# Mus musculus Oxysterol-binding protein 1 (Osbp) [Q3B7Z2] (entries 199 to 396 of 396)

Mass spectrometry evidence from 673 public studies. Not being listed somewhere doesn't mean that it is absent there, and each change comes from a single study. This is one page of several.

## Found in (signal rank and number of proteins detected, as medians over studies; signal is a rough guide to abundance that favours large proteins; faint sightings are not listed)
- anterior presomitic mesoderm	no. 2400 of 7500 (1 study)
- γδT17 cells	no. 2100 of 6100 (1 study)
- marginal zone B cells	no. 1900 of 4900 (1 study)
- sperm	no. 1800 of 4600 (2 studies, 1800 to 1900)
- splenic marginal zone B cells	no. 1900 of 4900 (1 study)
- MPC3 cells	no. 1400 of 2500 (1 study)
- brain endothelial cells	no. 1800 of 4300 (5 studies, 530 to 2500)
- KP-1 cells	no. 1700 of 3600 (1 study)
- embryo	no. 2000 of 5400 (2 studies, 970 to 3100)
- quadriceps muscle	no. 1500 of 3100 (3 studies, 570 to 1800)
- peritoneal macrophages	no. 2300 of 6800 (1 study)
- cultured hippocampal neurons	no. 1900 of 4400 (1 study)
- midbrain	no. 2000 of 5100 (1 study)
- testis	no. 2000 of 5200 (9 studies, middle half 1700 to 2100)
- primary myoblasts	no. 2200 of 6000 (1 study)
- subcutaneous adipose tissue	no. 2200 of 6200 (2 studies, 2000 to 2400)
- embryonic cerebral cortex	no. 2200 of 6200 (2 studies, 1600 to 2800)
- naive CD8+ T cells	no. 1900 of 4700 (2 studies, 1900 to 2000)
- GT1-7 cells	no. 1700 of 3700 (1 study)
- cytotoxic T cells	no. 2300 of 6600 (5 studies, 1900 to 2500)
- gonadal adipose tissue	no. 2300 of 6400 (1 study)
- aorta	no. 1900 of 4400 (3 studies, 1500 to 2700)
- CD8+ T cells	no. 2300 of 6700 (12 studies, middle half 2000 to 2500)
- Neuro-2a cells	no. 2400 of 6900 (3 studies, 2200 to 3500)
- bone marrow pro/pre-B cells	no. 1800 of 4200 (1 study)
- spinal cord	no. 1700 of 3400 (4 studies, 1500 to 2000)
- brown adipose tissue	no. 1900 of 4600 (9 studies, middle half 1200 to 2200)
- Hoxb8-derived macrophages	no. 2100 of 5100 (2 studies, 2000 to 2100)
- activated CD4+ T cells	no. 2000 of 4600 (2 studies, 2000 to 2100)
- posterior presomitic mesoderm	no. 2500 of 7400 (1 study)
- T-cell blasts	no. 1900 of 4100 (1 study)
- blood plasma	no. 1500 of 2400 (1 study)
- subcutaneous white adipose tissue	no. 2400 of 6100 (3 studies, 1600 to 2500)
- sciatic nerve	no. 2200 of 5500 (6 studies, 670 to 2700)
- tail tendon	no. 1500 of 2300 (1 study)
- hematopoietic progenitor cells	no. 2500 of 6600 (1 study)
- immortalized macrophages	no. 2100 of 4900 (1 study)
- C2C12 myotubes	no. 1900 of 3800 (3 studies, 1800 to 4100)
- 3T3-L1 adipocytes	no. 1700 of 3000 (1 study)
- cortical GFP-negative cells	no. 1900 of 3900 (2 studies, 1900 to 2000)
- intestinal epithelial cells	no. 2600 of 7300 (1 study)
- BV-2 cells	no. 2400 of 6200 (3 studies, 2300 to 3700)
- jejunum	no. 2700 of 7600 (2 studies, 2300 to 3100)
- retina	no. 2100 of 4500 (10 studies, middle half 1800 to 2300)
- aortic root	no. 1500 of 2400 (1 study)
- synovial fluid cells	no. 1700 of 3100 (1 study)
- somites	no. 2700 of 7500 (1 study)
- back skin	no. 1900 of 3600 (1 study)
- blastocyst	no. 2100 of 4400 (3 studies, 2100 to 2500)
- osteoclasts	no. 1900 of 3400 (1 study)
- preMegE bone marrow progenitors	no. 2100 of 4200 (1 study)
- small intestine epithelium	no. 2200 of 4900 (1 study)
- preCFU-E bone marrow progenitors	no. 2100 of 4400 (1 study)
- round spermatids	no. 2500 of 6100 (2 studies, 2200 to 2800)
- pre-B cells	no. 1800 of 3100 (1 study)
- forebrain excitatory neurons	no. 2300 of 4700 (1 study)
- kidney tubules	no. 2600 of 6100 (2 studies, 2200 to 3100)
- B16 cells	no. 2500 of 5600 (1 study)
- splenic red pulp macrophages	no. 2700 of 6400 (1 study)
- BMA3.1A7 cells	no. 2500 of 5500 (1 study)
- immortalized bone marrow-derived macrophages	no. 2400 of 4800 (4 studies, 2000 to 3000)
- RAW264.7 cells	no. 2500 of 5300 (3 studies, 2000 to 2600)
- CLU177 cells	no. 2200 of 4100 (1 study)
- cortical cultures (Mus musculus with Human alphaherpesvirus 1)	no. 2200 of 4100 (1 study)
- mesangial cells	no. 2100 of 3500 (1 study)
- neocortex	no. 2500 of 5100 (1 study)
- neural progenitor cells	no. 2400 of 4600 (2 studies, 1500 to 3400)
- hippocampal CA pyramidal cell layer	no. 2200 of 3800 (1 study)
- Pfa1 embryonic fibroblasts	no. 1900 of 2800 (1 study)
- macrophages	no. 2700 of 5500 (2 studies, 2600 to 2800)
- dentate gyrus granule cell layer	no. 2200 of 3700 (1 study)
- cortical cultures	no. 2400 of 4200 (1 study)
- granulosa cells	no. 2100 of 3200 (1 study)
- calvaria	no. 2600 of 4600 (1 study)
- NCU10K cells	no. 2300 of 3600 (1 study)
- embryonic stem cells	no. 2900 of 5700 (16 studies, middle half 2500 to 3200)
- Hoxb8 progenitor cells	no. 2700 of 4800 (1 study)
- J774A.1 cells	no. 3100 of 5900 (1 study)
- circle of Willis	no. 2600 of 4000 (1 study)
- naive CD4+ T cells	no. 2500 of 3800 (1 study)
- Hoxb8-derived neutrophils	no. 2600 of 3900 (1 study)
- induced regulatory T cells	no. 2600 of 3800 (1 study)
- reprogrammed hepatocytes	no. 2600 of 3800 (1 study)
- head	no. 3300 of 5800 (1 study)
- dentate gyrus	no. 3000 of 4700 (1 study)
- CGR8 cells	no. 3500 of 6000 (1 study)
- gastruloids	no. 3400 of 5000 (1 study)
- pluripotent stem cells	no. 4000 of 7000 (1 study)

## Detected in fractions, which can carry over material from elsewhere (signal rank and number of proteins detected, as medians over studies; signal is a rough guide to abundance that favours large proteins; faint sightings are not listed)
- heart left ventricle, soluble fraction	no. 330 of 3800 (1 study)
- primary myoblasts, cytoplasm	no. 460 of 3800 (1 study)
- hippocampus, cytosol	no. 680 of 7800 (1 study)
- cerebral cortex, cytosol	no. 780 of 8200 (1 study)
- skeletal muscle, cytosol	no. 330 of 1500 (1 study)
- brain endothelial cells, extracellular vesicles	no. 630 of 4900 (1 study)
- spleen, integral membranes	no. 440 of 2200 (1 study)
- heart, membranes	no. 670 of 4900 (1 study)
- SCLC cells, extracellular vesicles	no. 490 of 2300 (1 study)
- MC3T3-E1 cells, matrix vesicles	no. 420 of 1600 (1 study)
- intestinal organoids, mitochondria	no. 540 of 2700 (1 study)
- gastrocnemius muscle, soluble fraction	no. 700 of 4300 (1 study)
- MC38 cells, culture medium	no. 490 of 1800 (1 study)
- cerebral cortex, synaptosomes	no. 950 of 6400 (2 studies, 880 to 1000)
- cerebral cortex, synaptoneurosomes	no. 1200 of 8600 (1 study)
- MH-S cells, extracellular vesicles	no. 820 of 4300 (1 study)
- liver, extracellular matrix	no. 710 of 2800 (1 study)
- liver, post-nuclear supernatant	no. 940 of 3800 (1 study)
- striatum, synaptosomes	no. 1400 of 7800 (1 study)
- bone marrow, cytoplasm	no. 1400 of 7300 (1 study)
- hippocampus, synaptosomes	no. 1200 of 5000 (3 studies, 900 to 1500)
- liver, cytoplasm	no. 1400 of 6600 (1 study)
- gonadal white adipocytes, culture medium	no. 1500 of 6900 (1 study)
- brain and spinal cord, myelin	no. 1200 of 4400 (1 study)
- lung, nuclear extract	no. 1600 of 7400 (1 study)
- brain microvessels, microvascular fragments	no. 1900 of 9100 (1 study)
- C2C12 cells, cytoplasm	no. 1700 of 6900 (1 study)
- bone marrow, membranes	no. 2300 of 8500 (1 study)

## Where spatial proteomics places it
- endoplasmic reticulum and golgi apparatus	E14TG2a cells
- cytosol	RAW264.7 cells
- cytoplasm	liver

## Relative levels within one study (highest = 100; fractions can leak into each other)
- podocytes 100, glomerular endothelial cells 95, mesangial cells 39
- thymus 100, spleen 69, lung 36, kidney 11
- late 2-cell embryo 100, late 1-cell embryo 99, 4-cell embryo 97, MII oocytes 90, down to blastocyst 41
- cultured microglia 100, BV-2 cells 77, microglia 30
- stomach 100, large intestine 86, skeletal muscle 86, brain 83, down to subcutaneous white adipose tissue 47
- fractions of neural stem cells: cytosol 100, whole 85, nucleus 44
- fractions of 4T1 cells: large extracellular vesicles 100, 2800 g pellet 71, small extracellular vesicles 42, blebbisomes 34, down to motile vesicles 15

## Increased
- trametinib plus nintedanib (7 days) vs untreated, in secreted proteins in concentrated culture supernatant of mouse 9091 pancreatic cancer cells: 1.7x (n=3)
- diet-induced obesity (high-fat diet) vs normal chow control, in brown adipose tissue of adult male C57BL/6J mice: 1.7x (n=6)
- Tmed10 knockout vs non-targeting control sgRNA, in anti-CD3-activated CD8 T cells from spleens of OT-I/Cas9 mice, expanded in culture: 1.6x (n=6)
- Beng50 vs untreated, wild-type cells, in cultured mouse cells with wild-type ZNG1: 1.9x (n=4)
- differentiated enterocyte-like state (Wnt inhibition with IWP-2) vs crypt-like state (Wnt stimulation with CHIR99021), in mini-gut organoids grown from mouse Lgr5+ intestinal stem cells in Matrigel: 2x (n=3)
- differentiated (Wnt inhibition, IWP-2) vs crypt-like (Wnt stimulation, CHIR99021), in mini-gut organoids grown in Matrigel from mouse Lgr5+ intestinal stem cells: 2x (n=3)
- postnatal day 1 vs embryonic day 15.5, wild type, in whole lenses of postnatal day 1 C57BL/6J mice vs whole lenses of embryonic day 15.5 C57BL/6J mice: 1.3x (n=3)
- hepatocyte-specific HyD-LIR-Venus expression (Alb-Cre) vs HyD-LIR flox/flox control without Cre, in livers of 5-week-old HyD-LIR flox/flox mice: 1.6x
- hepatocyte-specific Atg7 knockout vs control, in cytoplasmic fraction of livers from 3-month-old C57BL/6 mice: 1.6x
- hepatocyte Atg7 knockout with p62 S351A vs control, in cytoplasmic fraction of livers from 3-month-old C57BL/6 mice: 1.7x
- 4F mini-oocytes (day 21) vs in vivo fully grown oocytes, in oocyte-like cells (mini-oocytes) induced in culture from mouse embryonic stem cells vs fully grown oocytes collected from ovaries of mice: 2.5x (n=3)
- 8F mini-oocytes (day 21) vs in vivo fully grown oocytes, in oocyte-like cells (mini-oocytes) induced in culture from mouse embryonic stem cells vs fully grown oocytes collected from ovaries of mice: 1.7x (n=3)
- valinomycin vs vehicle, in mouse NIH-3T3 fibroblasts: 3.2x (n=3)
- Mfn2 knockout vs control, at 8 weeks, in YFP-high sorted Purkinje neurons of mice: 1.8x (n=3)

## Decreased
- blastocyst vs full-grown oocyte, in blastocysts from C57BL/6J female x PWK/PhJ male mice, cultured in vitro from 8-cell embryos vs full-grown oocytes of C57BL/6J female mice: 5.1x (n=2)
- wild-type C. rodentium-attached cells (6 dpi) vs uninfected, in EpCAM+ colonic epithelial cells sorted from distal colon of C57BL/6 mice: 2.3x (n=3)
- CRM12 C. rodentium-attached cells (6 dpi) vs uninfected, in EpCAM+ colonic epithelial cells sorted from distal colon of C57BL/6 mice: 2.1x (n=3)
- C. rodentium-attached vs non-attached cells, CRM12 infection at 6 dpi, in EpCAM+ colonic epithelial cells sorted from distal colon of C57BL/6 mice: 1.3x (n=3)
- CYLD-deficient vs wild-type, day 3 of reprogramming, in mouse embryonic fibroblasts and early iPSC colonies during reprogramming with Yamanaka factors: 1.7x (n=3)
- CYLD-deficient vs wild-type, day 4 of reprogramming, in mouse embryonic fibroblasts and early iPSC colonies during reprogramming with Yamanaka factors: 2.1x (n=3)
- COX10 knockout vs wild type, in gastrocnemius muscle of adult male mice: 1.7x (n=3)
- heterozygous Chchd10 mutant knock-in vs wild type, in heart tissue of mice: 1.4x (n=4)
- LPS (6 h) vs untreated, in immortalized mouse macrophages (wild type): 1.6x (n=3)
- LPS (24 h) vs untreated, in MARCKS knockout cells, in immortalized mouse macrophages with CRISPR MARCKS knockout: 1.5x (n=3)
- wild-type Citrobacter rodentium infection vs uninfected, in intestinal epithelial cells isolated from the colon of mice: 1.3x (n=2)
- day 21 vs day 7 of osteogenic differentiation, in matrix vesicles isolated from extracellular matrix of MC3T3-E1 mouse osteoblast cultures: 2.4x (n=3)

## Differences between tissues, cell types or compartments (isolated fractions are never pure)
- MoVes vs large EVs, in extracellular vesicles from mouse 4T1 breast cancer cells: 7.7x lower (n=3)
- GFP-positive interneurons vs GFP-negative cells, both sham, in Mus musculus: 3.8x higher (n=6)
- lung vs kidney, in Mus musculus: 2.8x higher (n=3)
- mesangial cells vs endothelial cells, in Mus musculus: 2.4x lower (n=5)
- nucleus vs whole cell input, in mouse neural stem cells: 1.9x lower (n=4)
- nucleus vs cytosol, in mouse neural stem cells: 2.3x lower (n=4)
- pDC vs cDC2, in Mus musculus: 1.5x higher (n=4)
- exosomes vs parental cell lysate, in Mus musculus T-cell blasts: 3.8x lower (n=3)

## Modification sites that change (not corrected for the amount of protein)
- S191 phosphorylation (Q3B7Z2): TNF vs untreated, both insulin-stimulated, in mouse 3T3-L1 adipocytes differentiated in culture: 1.5x lower (n=4)
- S191 phosphorylation (Q3B7Z2): JAK2 V617F vs wild-type JAK2, both untreated, in mouse Ba/F3 pro-B cells expressing JAK2: 1.8x higher (n=4)
- S191 phosphorylation (Q3B7Z2): Ybx1 shRNA knockdown vs non-targeting shRNA, in mouse Ba/F3 pro-B cells expressing JAK2 V617F: quantified only in Ybx1 knockdown (n=4)
- S236 phosphorylation (Q3B7Z2): human ULK1 re-expression vs vector control, both starved in HBSS, in ULK1/ULK2 double knockout mouse embryonic fibroblasts: 6.7x higher (n=5)
- S236 phosphorylation (Q3B7Z2): 450 mOsm/l medium vs 350 mOsm/l control, both at 37 °C, in quiescent primary lung fibroblasts from mice, grown to confluence in culture: 1.3x higher (n=2)
- S236 phosphorylation (Q3B7Z2): 32 °C vs 37 °C, both in 350 mOsm/l medium, in quiescent primary lung fibroblasts from mice, grown to confluence in culture: 1.3x lower (n=2)
- S238 phosphorylation (Q3B7Z2): dexamethasone vs untreated, both insulin-stimulated, in mouse 3T3-L1 adipocytes differentiated in culture: 1.8x higher (n=4)
- S238 phosphorylation (Q3B7Z2): JAK2 V617F vs wild-type JAK2, both untreated, in mouse Ba/F3 pro-B cells expressing JAK2: 1.6x lower (n=4)
- S238 phosphorylation (Q3B7Z2): ruxolitinib and EPO vs EPO alone, wild-type JAK2, in mouse Ba/F3 pro-B cells expressing JAK2: 1.6x lower (n=4)
- S238 phosphorylation (Q3B7Z2): 32 °C vs 37 °C, both in 350 mOsm/l medium, in quiescent primary lung fibroblasts from mice, grown to confluence in culture: 2.4x lower (n=2)
- S242 phosphorylation (Q3B7Z2): 32 °C vs 37 °C, both in 350 mOsm/l medium, in quiescent primary lung fibroblasts from mice, grown to confluence in culture: 2.4x lower (n=2)
- S333 phosphorylation (Q3B7Z2): quizartinib (24 h) vs untreated, in mouse Ba/F3 cells expressing FLT3-ITD with the insertion in the juxtamembrane domain: 3.1x lower (n=4)
- S333 phosphorylation (Q3B7Z2): quizartinib (24 h) vs untreated, in mouse Ba/F3 cells expressing FLT3-ITD with the insertion in the tyrosine kinase domain: 3.5x lower (n=4)
- S333 phosphorylation (Q3B7Z2): 72 h of epiblast-like cell induction vs untreated, in mouse embryonic stem cells (E14TG2a) differentiated towards epiblast-like cells: 2.8x higher (n=4)
- S333 phosphorylation (Q3B7Z2): pilocarpine-induced status epilepticus vs mock treatment, both 4 h after, diazepam given to both, in hippocampus of adult male C57BL/6N mice: 1.6x higher (n=4)
- S333 and/or S336 phosphorylation (Q3B7Z2): antimycin A vs untreated, both insulin-stimulated, in mouse 3T3-L1 adipocytes differentiated in culture: 1.6x lower (n=4)
- S336 phosphorylation (Q3B7Z2): quizartinib (24 h) vs untreated, in mouse Ba/F3 cells expressing FLT3-ITD with the insertion in the juxtamembrane domain: 3.4x lower (n=4)
- S336 phosphorylation (Q3B7Z2): quizartinib (24 h) vs untreated, in mouse Ba/F3 cells expressing FLT3-ITD with the insertion in the tyrosine kinase domain: 3.5x lower (n=4)
- S349 phosphorylation (Q3B7Z2): TNF vs untreated, both unstimulated, in mouse 3T3-L1 adipocytes differentiated in culture: 2.1x lower (n=4)
- S349 phosphorylation (Q3B7Z2): JAK2 V617F vs wild-type JAK2, both untreated, in mouse Ba/F3 pro-B cells expressing JAK2: 1.9x lower (n=4)
- S377 phosphorylation (Q3B7Z2): insulin (100 nM, 10 min) vs no insulin, in control cells, in mouse 3T3-L1 adipocytes differentiated in culture: 1.9x lower (n=6)
- S377 phosphorylation (Q3B7Z2): insulin (100 nM, 10 min) vs no insulin, in MPQ-treated cells, in mouse 3T3-L1 adipocytes differentiated in culture: 1.9x lower (n=4)
- S377 phosphorylation (Q3B7Z2): chronic insulin vs untreated, both insulin-stimulated, in mouse 3T3-L1 adipocytes differentiated in culture: 1.9x higher (n=4)
- S377 phosphorylation (Q3B7Z2): dexamethasone vs untreated, both insulin-stimulated, in mouse 3T3-L1 adipocytes differentiated in culture: 1.7x higher (n=4)
- S377 phosphorylation (Q3B7Z2): antimycin A vs untreated, both insulin-stimulated, in mouse 3T3-L1 adipocytes differentiated in culture: 1.5x higher (n=4)
- S377 phosphorylation (Q3B7Z2): 450 mOsm/l medium vs 350 mOsm/l control, both at 37 °C, in quiescent primary lung fibroblasts from mice, grown to confluence in culture: 1.8x higher (n=2)
- S377 phosphorylation (Q3B7Z2): day 3 vs day 1 after plating, wild-type Erk1, in mouse NIH3T3 cell clones stably expressing human Erk1: 1.9x higher (n=3)
- S380 phosphorylation (Q3B7Z2): dexamethasone vs untreated, both insulin-stimulated, in mouse 3T3-L1 adipocytes differentiated in culture: 2.8x higher (n=4)
- S380 phosphorylation (Q3B7Z2): antimycin A vs untreated, both insulin-stimulated, in mouse 3T3-L1 adipocytes differentiated in culture: 2.4x higher (n=4)
- S380 phosphorylation (Q3B7Z2): enalapril and metoprolol vs saline, in sham-operated mice, in left ventricle tissue of adult mice: 1.8x lower (n=6)
- S380 phosphorylation (Q3B7Z2): hepatocyte Lkb1 knockout vs wild type, fasted, in liver of adult male fasted mice with inducible hepatocyte-specific Lkb1 deletion or Cre-negative Lkb1 flox littermate controls: 3.3x higher (n=4)
- S380 phosphorylation (Q3B7Z2): 450 mOsm/l medium vs 350 mOsm/l control, both at 37 °C, in quiescent primary lung fibroblasts from mice, grown to confluence in culture: 1.7x higher (n=2)
- S380 phosphorylation (Q3B7Z2): day 3 vs day 1 after plating, wild-type Erk1, in mouse NIH3T3 cell clones stably expressing human Erk1: 2.3x higher (n=3)
- S380 phosphorylation (Q3B7Z2): full-length Fgfr2 overexpression vs GFP, in mouse NMuMG mammary epithelial cells stably expressing the indicated construct: 2.3x lower (n=4)
- S383 phosphorylation (Q3B7Z2): Dp1Tyb (three Dyrk1a copies) vs Dp1Tyb with Dyrk1a reduced to two copies, in embryonic hearts of E13.5 mice: 1.3x higher (n=5)
- S383 phosphorylation (Q3B7Z2): 450 mOsm/l medium vs 350 mOsm/l control, both at 37 °C, in quiescent primary lung fibroblasts from mice, grown to confluence in culture: 1.6x higher (n=2)
- S383 phosphorylation (Q3B7Z2): 32 °C vs 37 °C, both in 350 mOsm/l medium, in quiescent primary lung fibroblasts from mice, grown to confluence in culture: 1.3x lower (n=2)
- S384 phosphorylation (Q3B7Z2): antimycin A vs untreated, both unstimulated, in mouse 3T3-L1 adipocytes differentiated in culture: 5.3x higher (n=4)